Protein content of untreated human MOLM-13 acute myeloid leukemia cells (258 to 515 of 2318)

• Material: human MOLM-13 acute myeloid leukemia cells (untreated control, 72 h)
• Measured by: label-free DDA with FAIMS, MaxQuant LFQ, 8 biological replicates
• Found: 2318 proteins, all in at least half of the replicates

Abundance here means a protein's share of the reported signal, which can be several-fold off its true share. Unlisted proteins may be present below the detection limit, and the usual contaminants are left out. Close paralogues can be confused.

Staphylococcal nuclease domain-containing protein 1 (SND1): 0.079%; Small ribosomal subunit protein eS6 (RPS6): 0.079%; ATP-dependent RNA helicase DDX18 (DDX18): 0.079%; Cytochrome c oxidase subunit 5A, mitochondrial (COX5A): 0.079%; ATP-dependent RNA helicase A (DHX9): 0.079%; Protein scribble homolog (SCRIB): 0.079%; RNA-binding protein 3 (RBM3): 0.078%; Eukaryotic translation initiation factor 3 subunit M (EIF3M): 0.078%; Phosphoserine aminotransferase (PSAT1): 0.078%.
CCHC-type zinc finger nucleic acid binding protein (CNBP): 0.078%; Eukaryotic translation initiation factor 3 subunit D (EIF3D): 0.078%; ATP-citrate synthase (ACLY): 0.077%; Acidic leucine-rich nuclear phosphoprotein 32 family member A (ANP32A): 0.077%; Ubiquilin-1 (UBQLN1): 0.077%; Cathepsin G (CTSG): 0.077%; Heterogeneous nuclear ribonucleoprotein U-like protein 1 (HNRNPUL1): 0.077%; Multifunctional protein CAD (CAD): 0.077%; Serine hydroxymethyltransferase, mitochondrial (SHMT2): 0.077%.
Stress-induced-phosphoprotein 1 (STIP1): 0.076%; Bifunctional glutamate/proline--tRNA ligase (EPRS1): 0.075%; Integrin beta-2 (ITGB2): 0.075%; Putative protein-lysine deacylase ABHD14B (ABHD14B): 0.075%; Ezrin (EZR): 0.075%; Acetyl-CoA acetyltransferase, mitochondrial (ACAT1): 0.074%; Phosphatidylethanolamine-binding protein 1 (PEBP1): 0.074%; ATP synthase peripheral stalk subunit OSCP, mitochondrial (ATP5PO): 0.074%; Transitional endoplasmic reticulum ATPase (VCP): 0.074%.
DNA replication licensing factor MCM7 (MCM7): 0.073%; Actin-related protein 2/3 complex subunit 2 (ARPC2): 0.072%; Small ribosomal subunit protein eS12 (RPS12): 0.072%; Splicing factor U2AF 65 kDa subunit (U2AF2): 0.072%; Heterogeneous nuclear ribonucleoprotein H3 (HNRNPH3): 0.072%; Macrophage-capping protein (CAPG): 0.072%; CTP synthase 1 (CTPS1): 0.071%; Lysosomal alpha-mannosidase (MAN2B1): 0.071%; Talin-1 (TLN1): 0.071%.
Nucleosome assembly protein 1-like 1 (NAP1L1): 0.071%; Small ribosomal subunit protein uS15 (RPS13): 0.07%; Purine nucleoside phosphorylase (PNP): 0.07%; Protein LYRIC (MTDH): 0.07%; Eukaryotic translation initiation factor 5B (EIF5B): 0.07%; Alanine--tRNA ligase, cytoplasmic (AARS1): 0.07%; Aconitate hydratase, mitochondrial (ACO2): 0.07%; Heat shock 70 kDa protein 1B (HSPA1B/HSPA1A): 0.069%; Farnesyl pyrophosphate synthase (FDPS): 0.069%.
Poly(U)-binding-splicing factor PUF60 (PUF60): 0.069%; C-1-tetrahydrofolate synthase, cytoplasmic (MTHFD1): 0.068%; Eukaryotic translation initiation factor 3 subunit F (EIF3F): 0.068%; Alpha-actinin-4 (ACTN4): 0.068%; RNA-binding protein FUS (FUS): 0.068%; Large ribosomal subunit protein eL38 (RPL38): 0.067%; Small nuclear ribonucleoprotein Sm D1 (SNRPD1): 0.067%; Adenylosuccinate lyase (ADSL): 0.066%; Elongation factor 1-beta (EEF1B2): 0.066%.
SUMO-activating enzyme subunit 1 (SAE1): 0.066%; Phenylalanine--tRNA ligase alpha subunit (FARSA): 0.066%; Dolichyl-diphosphooligosaccharide--protein glycosyltransferase subunit 1 (RPN1): 0.066%; Ras GTPase-activating protein-binding protein 1 (G3BP1): 0.065%; 28S rRNA (cytosine(4447)-C(5))-methyltransferase (NOP2): 0.065%; U1 small nuclear ribonucleoprotein 70 kDa (SNRNP70): 0.065%; Tubulin beta-6 chain (TUBB6): 0.065%; DAZ-associated protein 1 (DAZAP1): 0.065%; Large ribosomal subunit protein eL30 (RPL30): 0.065%.
HLA class I histocompatibility antigen, B alpha chain (HLA-B): 0.065%; RNA-binding protein 39 (RBM39): 0.064%; Pyruvate dehydrogenase E1 component subunit alpha, somatic form, mitochondrial (PDHA1): 0.064%; Sorting nexin-3 (SNX3): 0.064%; Large ribosomal subunit protein uL6 (RPL9): 0.064%; Triosephosphate isomerase (TPI1): 0.064%; SRA stem-loop-interacting RNA-binding protein, mitochondrial (SLIRP): 0.064%; Nucleolar and coiled-body phosphoprotein 1 (NOLC1): 0.064%; Persulfide dioxygenase ETHE1, mitochondrial (ETHE1): 0.063%.
Complement component 1 Q subcomponent-binding protein, mitochondrial (C1QBP): 0.063%; Myosin regulatory light chain 12A (MYL12A/MYL12B/MYL9): 0.063%; 2,4-dienoyl-CoA reductase [(3E)-enoyl-CoA-producing], mitochondrial (DECR1): 0.063%; Lupus La protein (SSB): 0.063%; Small ribosomal subunit protein eS4, X isoform (RPS4X): 0.062%; Inosine-5'-monophosphate dehydrogenase 2 (IMPDH2): 0.061%; Thioredoxin-dependent peroxide reductase, mitochondrial (PRDX3): 0.061%; Transcription factor BTF3 (BTF3): 0.061%; Glucosidase 2 subunit beta (PRKCSH): 0.061%.
Heterogeneous nuclear ribonucleoprotein L (HNRNPL): 0.061%; Cell cycle and apoptosis regulator protein 2 (CCAR2): 0.06%; Large ribosomal subunit protein uL18 (RPL5): 0.06%; Eukaryotic translation initiation factor 2 subunit 3 (EIF2S3/EIF2S3B): 0.06%; SWI/SNF-related matrix-associated actin-dependent regulator of chromatin subfamily B member 1 (SMARCB1): 0.06%; Prohibitin 1 (PHB1): 0.06%; Inorganic pyrophosphatase (PPA1): 0.06%; Matrin-3 (MATR3): 0.06%; Calnexin (CANX): 0.059%.
Transcription elongation factor A protein 1 (TCEA1): 0.059%; 26S proteasome regulatory subunit 10B (PSMC6): 0.059%; Far upstream element-binding protein 1 (FUBP1): 0.059%; 14-3-3 protein gamma (YWHAG): 0.059%; Calponin-2 (CNN2): 0.059%; Isoleucine--tRNA ligase, cytoplasmic (IARS1): 0.058%; Large ribosomal subunit protein uL16 (RPL10): 0.058%; Bifunctional purine biosynthesis protein ATIC (ATIC): 0.058%; High mobility group protein B2 (HMGB2): 0.058%.
Thioredoxin reductase 1, cytoplasmic (TXNRD1): 0.058%; Amino acid transporter heavy chain SLC3A2 (SLC3A2): 0.058%; m7GpppX diphosphatase (DCPS): 0.058%; Threonine--tRNA ligase 1, cytoplasmic (TARS1): 0.058%; Cytochrome c oxidase subunit 6C (COX6C): 0.058%; 5-hydroxymethyl-dUMP N-hydrolase (DNPH1): 0.058%; Splicing factor 3B subunit 2 (SF3B2): 0.057%; Guanine nucleotide-binding protein G(I)/G(S)/G(T) subunit beta-2 (GNB2): 0.056%; DnaJ homolog subfamily A member 1 (DNAJA1): 0.056%.
Nuclear pore membrane glycoprotein 210 (NUP210): 0.056%; V-type proton ATPase subunit B, brain isoform (ATP6V1B2): 0.056%; Eukaryotic translation initiation factor 3 subunit C (EIF3C/EIF3CL): 0.056%; Annexin A11 (ANXA11): 0.056%; Heat shock protein 75 kDa, mitochondrial (TRAP1): 0.056%; Coatomer subunit alpha (COPA): 0.055%; Glutamate dehydrogenase 1, mitochondrial (GLUD1/GLUD2): 0.055%; Pre-mRNA-processing-splicing factor 8 (PRPF8): 0.055%; Ribonuclease T2 (RNASET2): 0.055%.
Elongin-B (ELOB): 0.055%; Peptidyl-prolyl cis-trans isomerase-like 1 (PPIL1): 0.054%; Copine-1 (CPNE1): 0.054%; Calcyclin-binding protein (CACYBP): 0.054%; Isocitrate dehydrogenase [NADP], mitochondrial (IDH2): 0.054%; 6-phosphogluconate dehydrogenase, decarboxylating (PGD): 0.054%; Exportin-1 (XPO1): 0.054%; Dolichyl-diphosphooligosaccharide--protein glycosyltransferase subunit 2 (RPN2): 0.054%; ATP-binding cassette sub-family F member 2 (ABCF2): 0.054%.
Programmed cell death protein 6 (PDCD6): 0.054%; Alkyldihydroxyacetonephosphate synthase, peroxisomal (AGPS): 0.054%; Histone H1.5 (H1-5): 0.054%; Interleukin enhancer-binding factor 2 (ILF2): 0.054%; PRA1 family protein 3 (ARL6IP5): 0.053%; Nascent polypeptide-associated complex subunit alpha (NACA): 0.053%; Glycogen phosphorylase, liver form (PYGL): 0.053%; Polyadenylate-binding protein 2 (PABPN1): 0.053%; RPS10: 0.053%.
Nuclear transport factor 2 (NUTF2): 0.053%; Dipeptidyl peptidase 3 (DPP3): 0.053%; Delta(14)-sterol reductase LBR (LBR): 0.053%; Histone H2A.V (H2AZ2/H2AZ1): 0.053%; Small ribosomal subunit protein eS17 (RPS17): 0.052%; RNA-binding motif protein, X chromosome (RBMX): 0.052%; Exportin-T (XPOT): 0.052%; Protein ERGIC-53 (LMAN1): 0.052%; Eukaryotic translation initiation factor 3 subunit E (EIF3E): 0.052%.
Leucine-rich repeat-containing protein 47 (LRRC47): 0.052%; Peptidyl-prolyl cis-trans isomerase B (PPIB): 0.052%; dCTP pyrophosphatase 1 (DCTPP1): 0.051%; Metastasis-associated protein MTA2 (MTA2): 0.051%; Aminoacyl tRNA synthase complex-interacting multifunctional protein 1 (AIMP1): 0.051%; Transaldolase (TALDO1): 0.051%; Chromodomain-helicase-DNA-binding protein 4 (CHD4): 0.051%; Putative RNA-binding protein Luc7-like 2 (LUC7L2): 0.051%; Eukaryotic translation initiation factor 2 subunit 1 (EIF2S1): 0.051%.
Pseudouridylate synthase 1 homolog (PUS1): 0.051%; Interferon regulatory factor 2-binding protein 1 (IRF2BP1): 0.051%; Glia maturation factor gamma (GMFG): 0.051%; Cleavage and polyadenylation specificity factor subunit 5 (NUDT21): 0.051%; Tripeptidyl-peptidase 2 (TPP2): 0.051%; Leucine-rich repeat-containing protein 59 (LRRC59): 0.051%; Eukaryotic translation initiation factor 4 gamma 1 (EIF4G1): 0.051%; Plectin (PLEC): 0.05%; Tubulin gamma-1 chain (TUBG1/TUBG2): 0.05%.
DnaJ homolog subfamily B member 11 (DNAJB11): 0.05%; Translocon-associated protein subunit delta (SSR4): 0.05%; Actin-related protein 2 (ACTR2): 0.05%; Sorbitol dehydrogenase (SORD): 0.05%; Peroxiredoxin-4 (PRDX4): 0.049%; Aldehyde dehydrogenase family 16 member A1 (ALDH16A1): 0.049%; Coatomer subunit beta' (COPB2): 0.049%; WD repeat-containing protein 3 (WDR3): 0.049%; Acidic leucine-rich nuclear phosphoprotein 32 family member B (ANP32B): 0.049%.
26S proteasome non-ATPase regulatory subunit 2 (PSMD2): 0.049%; Thymidine phosphorylase (TYMP): 0.049%; BUB3-interacting and GLEBS motif-containing protein ZNF207 (ZNF207): 0.049%; 26S proteasome regulatory subunit 6A (PSMC3): 0.049%; Pescadillo homolog (PES1): 0.049%; Pre-mRNA-processing factor 19 (PRPF19): 0.049%; SUMO-activating enzyme subunit 2 (UBA2): 0.049%; Neurabin-2 (PPP1R9B): 0.048%; 14-3-3 protein theta (YWHAQ): 0.048%.
Endoplasmic reticulum resident protein 44 (ERP44): 0.048%; ADP-ribosylation factor 1 (ARF1/ARF3): 0.048%; COP9 signalosome complex subunit 3 (COPS3): 0.048%; Glutathione S-transferase P (GSTP1): 0.048%; Phosphoribosylformylglycinamidine synthase (PFAS): 0.048%; ATP-dependent 6-phosphofructokinase, liver type (PFKL): 0.047%; Lactoylglutathione lyase (GLO1): 0.047%; Small ribosomal subunit protein eS7 (RPS7): 0.047%; Cyclin-dependent kinase 6 (CDK6): 0.047%.
Histone-binding protein RBBP7 (RBBP7): 0.046%; Serrate RNA effector molecule homolog (SRRT): 0.046%; Lysosome-associated membrane glycoprotein 1 (LAMP1): 0.046%; Trifunctional enzyme subunit beta, mitochondrial (HADHB): 0.046%; DNA-binding protein SATB1 (SATB1): 0.046%; Large ribosomal subunit protein eL36 (RPL36): 0.046%; Histone-binding protein RBBP4 (RBBP4): 0.046%; Bifunctional methylenetetrahydrofolate dehydrogenase/cyclohydrolase, mitochondrial (MTHFD2): 0.046%; Nuclear autoantigenic sperm protein (NASP): 0.045%.
Serine/threonine-protein phosphatase 2A 55 kDa regulatory subunit B alpha isoform (PPP2R2A): 0.045%; Filamin-B (FLNB): 0.045%; EF-hand domain-containing protein D2 (EFHD2): 0.045%; Proteasome subunit beta type-2 (PSMB2): 0.045%; Large ribosomal subunit protein eL18 (RPL18): 0.045%; Cytochrome c oxidase subunit 6B1 (COX6B1): 0.044%; Bifunctional phosphoribosylaminoimidazole carboxylase/phosphoribosylaminoimidazole succinocarboxamide synthetase (PAICS): 0.044%; Very long-chain specific acyl-CoA dehydrogenase, mitochondrial (ACADVL): 0.044%; Apoptosis-associated speck-like protein containing a CARD (PYCARD): 0.044%.
Thioredoxin domain-containing protein 5 (TXNDC5): 0.043%; Asparagine synthetase [glutamine-hydrolyzing] (ASNS): 0.043%; Heterogeneous nuclear ribonucleoprotein A0 (HNRNPA0): 0.043%; Extended synaptotagmin-1 (ESYT1): 0.043%; Proteasome subunit alpha type-1 (PSMA1): 0.043%; Proteasome subunit alpha type-4 (PSMA4): 0.043%; Microtubule-associated protein RP/EB family member 1 (MAPRE1): 0.043%; Alcohol dehydrogenase class-3 (ADH5): 0.042%; Ubiquitin-like modifier-activating enzyme 1 (UBA1): 0.042%.
Serine/threonine-protein phosphatase 6 regulatory subunit 1 (PPP6R1): 0.042%; Actin-related protein 2/3 complex subunit 3 (ARPC3): 0.042%; Aflatoxin B1 aldehyde reductase member 2 (AKR7A2): 0.042%; Guanine nucleotide-binding protein G(i) subunit alpha-2 (GNAI2): 0.042%; Ribose-phosphate pyrophosphokinase 1 (PRPS1): 0.042%; Small ribosomal subunit protein uS7 (RPS5): 0.042%; Condensin complex subunit 1 (NCAPD2): 0.042%; 26S proteasome non-ATPase regulatory subunit 1 (PSMD1): 0.042%; Proteasome activator complex subunit 2 (PSME2): 0.042%.
Nuclear pore complex protein Nup155 (NUP155): 0.042%; Exosome complex component 10 (EXOSC10): 0.042%; Nuclear mitotic apparatus protein 1 (NUMA1): 0.042%; Eukaryotic translation initiation factor 2 subunit 2 (EIF2S2): 0.042%; Rho-related GTP-binding protein RhoG (RHOG): 0.041%; Proteasome subunit alpha type-5 (PSMA5): 0.041%; Peptidyl-prolyl cis-trans isomerase NIMA-interacting 1 (PIN1): 0.041%; Protein mago nashi homolog (MAGOH/MAGOHB): 0.041%; Carnitine O-palmitoyltransferase 1, liver isoform (CPT1A): 0.041%.
Platelet-activating factor acetylhydrolase IB subunit alpha1 (PAFAH1B3): 0.041%; Asparagine--tRNA ligase, cytoplasmic (NARS1): 0.041%; Regulator of nonsense transcripts 1 (UPF1): 0.041%; Branched-chain-amino-acid aminotransferase, mitochondrial (BCAT2): 0.041%; Hypoxia up-regulated protein 1 (HYOU1): 0.041%; Lysine--tRNA ligase (KARS1): 0.041%; Ubiquitin-conjugating enzyme E2 D2 (UBE2D2/UBE2D3): 0.041%; E3 ubiquitin-protein ligase HUWE1 (HUWE1): 0.041%; Reticulon-4 (RTN4): 0.04%.
Lysine-specific histone demethylase 1A (KDM1A): 0.04%; Coactosin-like protein (COTL1): 0.04%; Sister chromatid cohesion protein PDS5 homolog B (PDS5B): 0.04%; Proteasome subunit beta type-6 (PSMB6): 0.04%; RuvB-like 2 (RUVBL2): 0.04%; Erlin-2 (ERLIN2): 0.04%; Adenine phosphoribosyltransferase (APRT): 0.04%; NADH dehydrogenase [ubiquinone] 1 beta subcomplex subunit 10 (NDUFB10): 0.04%; Eukaryotic translation initiation factor 3 subunit K (EIF3K): 0.039%.
ATP synthase peripheral stalk subunit d, mitochondrial (ATP5PD): 0.039%; S-adenosylmethionine synthase isoform type-2 (MAT2A): 0.039%; Actin-related protein 2/3 complex subunit 4 (ARPC4): 0.039%; Protein phosphatase 1 regulatory subunit 14B (PPP1R14B): 0.039%; CCR4-NOT transcription complex subunit 3 (CNOT3): 0.039%; Non-selective voltage-gated ion channel VDAC2 (VDAC2): 0.039%.